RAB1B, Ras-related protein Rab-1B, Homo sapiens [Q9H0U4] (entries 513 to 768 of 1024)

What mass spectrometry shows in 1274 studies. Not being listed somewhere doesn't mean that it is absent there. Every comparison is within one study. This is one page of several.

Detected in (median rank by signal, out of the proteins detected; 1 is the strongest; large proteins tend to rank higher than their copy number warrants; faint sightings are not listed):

MM6 cells — #1400 of 5900 (1 study)
mature scar — #660 of 1400 (1 study)
synovial membrane — #1500 of 7000 (1 study)
OMM2.3 cells — #1000 of 3300 (1 study)
Hs 578T cells — #1300 of 5600 (2 studies, 1000 to 1600)
tumor interstitial fluid — #840 of 2200 (1 study)
A549-ACE2 cells (Homo sapiens with Severe acute respiratory syndrome coronavirus 2) — #1300 of 5700 (2 studies, 1300 to 1400)
small airway — #910 of 2600 (1 study)
SK-MEL-28 cells — #1500 of 7000 (2 studies, 1100 to 1900)
BT12 cells — #870 of 2400 (1 study)
honeycomb cyst airway — #1100 of 3500 (1 study)
giant cell tumor of bone cells — #1500 of 7000 (1 study)
GP2d cells — #1400 of 6200 (1 study)
middle temporal gyrus — #1000 of 3200 (1 study)
SGBS preadipocytes — #930 of 2600 (1 study)
DU145 cells — #1400 of 6200 (2 studies, 1100 to 1700)
A549-ACE2 cells — #1400 of 5700 (2 studies)
internal thoracic artery endothelial cells — #1000 of 3000 (1 study)
SK-N-SH cells — #1100 of 3300 (1 study)
anterior lens capsule — #1400 of 5500 (1 study)
cytotrophoblast progenitor cells — #1000 of 2900 (1 study)
medulloblastoma — #1600 of 7700 (2 studies, 1100 to 2200)
CD34+ hematopoietic stem/progenitor cells — #1600 of 7000 (1 study)
glioblastoma primary cells — #1000 of 3200 (1 study)
lymph node perfusate — #720 of 1500 (1 study)
HPDE cells — #940 of 2500 (1 study)
RPE1 cells — #1000 of 2900 (5 studies, 260 to 1300)
SNU-423 cells — #1500 of 6600 (1 study)
meninges — #930 of 2400 (1 study)
alveoli — #710 of 1400 (1 study)
dental plaque (microbial community with Homo sapiens) — #940 of 2500 (1 study)
telencephalic organoids — #1500 of 5900 (1 study)
HL-60 cells — #1400 of 5400 (5 studies, 640 to 2400)
HEL92.1.7 cells — #1500 of 5800 (1 study)
KG-1 cells — #1500 of 6000 (1 study)
HFFF-TERT fibroblasts — #1600 of 6900 (2 studies, 1500 to 1700)
monocytes (Homo sapiens with Zika virus) — #1000 of 2800 (1 study)
osteosarcoma cells — #1600 of 7100 (1 study)
2102Ep cells — #1100 of 3200 (1 study)
bone marrow mesenchymal stem cells — #1400 of 5500 (2 studies, 1200 to 1600)
sensorimotor cortex — #1100 of 3200 (1 study)
Hs 766T cells — #1000 of 2700 (1 study)
coronary artery smooth muscle cells — #1200 of 3600 (2 studies, 790 to 1500)
EOL-1 cells — #1500 of 5900 (1 study)
H1944 cells — #1000 of 2700 (1 study)
MKN45 cells — #970 of 2400 (1 study)
colon organoids — #1100 of 3300 (3 studies, 180 to 1800)
thrombus — #690 of 1200 (1 study)
right atrium — #1400 of 5200 (2 studies, 1300 to 1500)
lung microvascular endothelial cells — #1300 of 4600 (1 study)
kidney cortex — #1300 of 4600 (2 studies, 1100 to 1600)
soleus muscle — #1200 of 3600 (1 study)
NB1 cells — #1800 of 8300 (2 studies, 39 to 3600)
HFFF-TERT fibroblasts (Homo sapiens with Vaccinia virus) — #1600 of 6900 (2 studies, 1600 to 1700)
SIG-M5 cells — #1500 of 5800 (1 study)
premotor cortex — #1200 of 3700 (1 study)
brainstem organoids — #1100 of 3000 (1 study)
SQ20B cells — #1100 of 3200 (1 study)
Ewing sarcoma xenograft tumors (Homo sapiens with Mus musculus) — #1500 of 5600 (1 study)
SK-N-SH cells (Homo sapiens with Japanese encephalitis virus) — #1100 of 3200 (1 study)
dorsolateral prefrontal cortex — #1100 of 2800 (1 study)
JSQ-3 cells — #1200 of 3300 (1 study)
epithelium overlying fibroblastic foci — #1000 of 2500 (1 study)
left ventricle myocardium — #1100 of 2800 (1 study)
cancer cell lines — #1700 of 6600 (1 study)
C-28/I2 cells — #1300 of 3800 (1 study)
thoracic aorta — #1700 of 6800 (1 study)
U1 cells (Homo sapiens with Human immunodeficiency virus 1) — #1600 of 6400 (1 study)
skin-derived mast cells — #1300 of 4100 (1 study)
visceral adipose tissue — #820 of 1600 (1 study)
VM-Cub-1 cells — #1000 of 2400 (1 study)
cerebral cortex — #1400 of 4600 (4 studies, 800 to 3300)
KM12SM cells — #1700 of 6700 (1 study)
sural nerve — #640 of 920 (1 study)
fibroblastic foci — #930 of 2000 (2 studies, 580 to 1300)
meibomian gland carcinoma cells — #1300 of 3800 (1 study)
ovarian carcinoma — #1400 of 4400 (1 study)
iPSC-derived neural cells — #1900 of 8300 (1 study)
fibroblasts (Homo sapiens with human cytomegalovirus) — #1700 of 6600 (1 study)
OCI cells — #1100 of 2900 (1 study)
fibroblasts (Homo sapiens with Murine respirovirus) — #1800 of 7300 (1 study)
spleen — #1200 of 3200 (1 study)
nasal secretions — #790 of 1400 (1 study)
renal proximal tubular epithelial cells — #1900 of 7500 (1 study)
OCI-AML3 cells — #1400 of 4300 (3 studies, 880 to 1400)
cholangiocytes — #1900 of 7500 (1 study)
SUM159PT cells — #1700 of 6400 (3 studies, 220 to 2400)
HepaRG cells — #1000 of 2200 (2 studies)
PL-21 cells — #1600 of 5700 (1 study)
BT-549 cells — #1700 of 5900 (4 studies, 360 to 2200)
kidney tubules — #1500 of 5000 (1 study)
1BR3-hTERT cells — #1900 of 7400 (1 study)
hematopoietic stem cells — #1300 of 3500 (1 study)
B-ALL cells — #930 of 1800 (1 study)
pericytes (Homo sapiens with Human immunodeficiency virus 1 with Severe acute respiratory syndrome coronavirus 2) — #1800 of 6500 (1 study)
SiHa cells (Homo sapiens with Human papillomavirus type 16) — #1400 of 3900 (1 study)
oocytes — #960 of 1900 (1 study)
UT-7 cells — #1700 of 5900 (1 study)
HFE145 cells — #1100 of 2400 (1 study)
brown adipocytes — #1200 of 3100 (1 study)
OCI-AML5 cells — #1700 of 5900 (1 study)
mesangial cells — #1800 of 6800 (1 study)
patient-derived glioblastoma cells — #1400 of 4100 (1 study)
colorectal adenoma — #1800 of 6300 (2 studies, 1600 to 1900)
SK-OV-3 cells — #1600 of 4800 (3 studies, 500 to 2000)
MDA-MB-436 cells — #900 of 1600 (1 study)
iPSC-derived neural stem cells (Homo sapiens with Dengue virus) — #870 of 1500 (1 study)
renal proximal tubular epithelial cells (Homo sapiens with BK polyomavirus) — #1900 of 7500 (1 study)
midbrain organoids — #1800 of 6300 (1 study)
ML-2 cells — #1700 of 5800 (1 study)
CHLA-266 cells — #1200 of 2700 (1 study)
stem cell-derived cardiomyocyte aggregates — #1400 of 4000 (1 study)
A549 cells (Homo sapiens with Simian adenovirus Y25 with Severe acute respiratory syndrome coronavirus 2) — #1800 of 6400 (1 study)
AC16 cells (Homo sapiens with Severe acute respiratory syndrome coronavirus 2) — #1500 of 4400 (1 study)
RT-112 cells — #1100 of 2600 (1 study)
lymphoblastoid cells — #1400 of 3600 (2 studies, 1100 to 1700)
SNU-C5 cells (Homo sapiens with Escherichia coli) — #2200 of 9100 (1 study)
transplanted colon organoids — #1600 of 4700 (1 study)
SD-1 cells — #1700 of 5700 (1 study)
imBMEP-A cells — #1400 of 3500 (1 study)
MCF7 and T47D cells — #2000 of 7400 (1 study)
mitral valve — #990 of 1900 (2 studies, 470 to 1500)
iPSC-derived neural stem cells — #890 of 1500 (1 study)
pericytes (Homo sapiens with Severe acute respiratory syndrome coronavirus 2) — #1900 of 6500 (1 study)
mature monocyte-derived dendritic cells (Homo sapiens with human herpesvirus 2) — #1400 of 3800 (1 study)
surgical drain fluid — #960 of 1700 (1 study)
ovarian clear cell carcinoma cells — #1800 of 6100 (1 study)
UM-UC-3 cells — #1500 of 4100 (2 studies, 920 to 2100)
PANC-1 and stellate cell co-culture — #1100 of 2200 (1 study)
PL45 cells — #1200 of 2500 (1 study)
HFFF2 cells — #1900 of 6700 (1 study)
RS4;11 cells — #1800 of 5800 (1 study)
skin mast cells — #1300 of 2900 (1 study)
PLB-985 cells — #1800 of 5900 (1 study)
HFFF2 cells (Homo sapiens with Human betaherpesvirus 5) — #2000 of 6800 (1 study)
MOLT-4 cells — #1800 of 5600 (2 studies, 1600 to 2000)
SNU-C5 cells — #2100 of 8000 (1 study)
infrarenal aorta — #1200 of 2300 (1 study)
embryonic stem cells — #1900 of 6200 (4 studies, 790 to 3100)
medulloblastoma tumor — #2200 of 8300 (1 study)
iPSC-derived cardiac cells — #2000 of 6800 (1 study)
iPSC-derived podocytes — #1400 of 3400 (1 study)
SiHa cells — #930 of 1400 (1 study)
mural thrombus — #1000 of 1700 (1 study)
glioblastoma stem cells — #1400 of 3400 (1 study)
iPSC-derived neural stem cells (Homo sapiens with Zika virus) — #950 of 1500 (1 study)
bone marrow stromal cells — #1300 of 2800 (2 studies, 590 to 2000)
NT2-D1 cells — #1800 of 5000 (1 study)
pancreatic islets — #1700 of 4700 (3 studies, 380 to 2500)
C-33 A cells — #940 of 1400 (1 study)
skeletal muscle myotubes — #1500 of 3400 (2 studies, 1400 to 1600)
HBLAK cells — #1300 of 2400 (1 study)
gastric tumor tissue — #1000 of 1500 (1 study)
rectal cancer — #1700 of 4000 (1 study)
craniopharyngioma — #1600 of 3600 (1 study)
dermal microvascular endothelial cells — #2200 of 6700 (2 studies, 1400 to 2900)
urothelial cells — #2300 of 7500 (1 study)
LS180 cells — #2800 of 11000 (1 study)
drain fluid — #1000 of 1500 (1 study)
Caco-2 cells (Homo sapiens with Severe acute respiratory syndrome coronavirus 2) — #1900 of 5100 (4 studies, 930 to 2600)
adipose tissue mast cells — #1500 of 3000 (1 study)
CHME3 cells — #1700 of 3800 (1 study)
CaOV3 cells — #1900 of 5000 (1 study)
IMR-32 cells — #1500 of 3200 (1 study)
Flp-In T-REx 293 cells — #2500 of 8300 (1 study)
LNCaP-abl cells — #1200 of 1900 (1 study)
iPSC-derived cardiomyocyte differentiation culture — #1800 of 4400 (1 study)
urothelial cells (Homo sapiens with BK polyomavirus) — #2400 of 7500 (1 study)
choroid plexus organoids — #2200 of 6300 (1 study)
glioma stem cells — #2300 of 7000 (3 studies, 1600 to 6400)
HFFF-TERT fibroblasts (Homo sapiens with Human betaherpesvirus 5) — #2300 of 7000 (2 studies, 1800 to 2800)
naive T cells — #2100 of 5400 (1 study)
SCC61 cells — #1600 of 3300 (1 study)
SF188 cells — #1500 of 2800 (1 study)
memory T cells — #2200 of 5500 (1 study)
KBM-7 cells — #2600 of 7500 (1 study)
colon submucosa/wall — #1600 of 3000 (1 study)
Tig120 fibroblasts — #1700 of 3500 (1 study)
ES-2 cells — #2100 of 4800 (1 study)
HCT-15 cells — #2300 of 5900 (2 studies, 1300 to 3400)
SW1710 cells — #1600 of 2500 (1 study)
JeKo-1 cells — #2300 of 5500 (1 study)
iPSC-derived neuronal cells — #2700 of 7600 (1 study)
bone marrow leukemic blasts — #1500 of 2200 (1 study)
ACH-3P cells — #1600 of 2600 (1 study)
limbal epithelial stem cells — #2000 of 4100 (1 study)
cortical neurons — #1500 of 2200 (1 study)
cortical organoids — #2300 of 4900 (4 studies, 1400 to 3300)
iPS cells — #2200 of 4300 (3 studies, 180 to 2700)
dental pulp stem cells — #2200 of 4400 (1 study)
MD55A3 cells — #2900 of 7700 (1 study)
A-498 cells — #2900 of 7400 (1 study)
Kasumi-1 cells — #2200 of 4500 (3 studies, 1600 to 2500)
KURAMOCHI cells — #2400 of 5100 (1 study)
stem cell-derived cerebral organoids — #2600 of 5600 (1 study)
WM-266-4 cells — #1700 of 2500 (1 study)
cartilage chondrocytes — #1900 of 3100 (1 study)
HaCaT cells (Homo sapiens with Human alphaherpesvirus 1) — #2600 of 5800 (1 study)
IGROV1 cells — #2500 of 5200 (1 study)
LM2 cells — #3000 of 7400 (1 study)
embryoid bodies — #3000 of 7200 (1 study)
OVSAHO cells — #2600 of 5000 (1 study)
neuroepithelial stem cells — #2100 of 3200 (1 study)
PSN1 cells — #3500 of 8900 (1 study)
naive pluripotent stem cells — #2500 of 4300 (1 study)
exocrine pancreas — #2900 of 5800 (2 studies, 2500 to 3400)
LUHMES cells — #2700 of 4700 (2 studies, 2500 to 2800)
GSC456 glioblastoma stem cells — #3300 of 7000 (1 study)
cervical squamous cell carcinoma cells — #3100 of 6300 (1 study)
iPSC-derived cardioids — #2600 of 4600 (1 study)
NIH:OVCAR-3 cells — #2800 of 4900 (1 study)
fibroblasts (Homo sapiens with Human betaherpesvirus 5) — #3400 of 6900 (1 study)
HFF cells infected with parasites (Toxoplasma gondii with Homo sapiens) — #2700 of 4000 (1 study)
BeWo b30 cells — #2700 of 4000 (1 study)
K029A cells — #3500 of 6600 (1 study)
THP-1 macrophages (Homo sapiens with Vaccinia virus) — #3900 of 7200 (1 study)
iPSC-derived dopaminergic neurons — #4300 of 8800 (1 study)
cultured breast cell line — #4000 of 6900 (1 study)

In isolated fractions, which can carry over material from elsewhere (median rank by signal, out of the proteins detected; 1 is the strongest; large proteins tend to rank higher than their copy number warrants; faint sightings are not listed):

myoblasts, membranes — #16 of 3000 (1 study)
SHEP21N cells, membranes — #23 of 3200 (1 study)
HEK293T cells, SEC61b-positive ER membrane vesicles — #28 of 1700 (1 study)
vascular smooth muscle cells, extracellular vesicles — #47 of 3900 (1 study)
MRC-5 cells, membranes — #47 of 1800 (2 studies, 22 to 72)
PC-3 cells, membranes — #77 of 4600 (1 study)
rhabdomyosarcoma cells, membranes — #80 of 4500 (1 study)
virions (Zaire ebolavirus with Homo sapiens) — #74 of 3300 (1 study)
Ewing sarcoma xenograft tumors, plasma membrane (Homo sapiens with Mus musculus) — #66 of 1800 (1 study)
IMR-90 cells, soluble fraction — #130 of 7100 (1 study)
engineered vascular tissue, soluble extract — #160 of 8100 (1 study)
brain, extracellular vesicles — #94 of 2400 (2 studies, 82 to 100)
NCCIT cells, membranes — #110 of 3400 (1 study)
HEK293T cells, REEP5-positive ER membrane vesicles — #140 of 3700 (1 study)
PC-3 cells, extracellular vesicles — #78 of 1000 (1 study)
engineered vascular tissue, ECM-enriched extract (guanidine) — #220 of 7800 (1 study)
BJ fibroblasts, protein aggregates — #96 of 1500 (1 study)
HEK293 cells, nucleoplasm — #180 of 4000 (1 study)
glomerulus, cellular fraction — #140 of 2300 (1 study)
Huh7 cells, cytoplasm — #230 of 5700 (1 study)
frontal cortex, extracellular matrix — #91 of 900 (1 study)
KOPN-8 cells, cell surface — #150 of 2100 (1 study)
MOLM-14 cells, extracellular vesicles — #170 of 2800 (1 study)
CD138+ myeloma plasma cells, cell surface — #59 of 330 (1 study)
MM.1S cells, cell surface — #180 of 2900 (1 study)
dermal fibroblasts, extracellular matrix — #130 of 1400 (1 study)
BEAS-2B cells, cytoplasm — #220 of 3800 (1 study)
BEL-1 cells, cell surface — #170 of 2300 (1 study)
cerebral cortex, synaptoneurosomes — #270 of 5400 (1 study)
SK-BR-3 cells, membranes — #190 of 2500 (1 study)
PNT2 cells, membranes — #220 of 3000 (1 study)
PANC-1 cells, extracellular vesicles — #200 of 2500 (1 study)
HAP1 cells, mitochondria — #210 of 2700 (1 study)
platelets, secretome — #180 of 1900 (1 study)
NBL-S cells, plasma membrane — #290 of 4800 (1 study)
H1299 cells, nuclear inclusions — #240 of 3300 (1 study)
MDA-MB-231 cells, extracellular vesicles — #150 of 1200 (5 studies, 54 to 300)
glioblastoma cells, mitochondria-associated membranes — #370 of 7500 (1 study)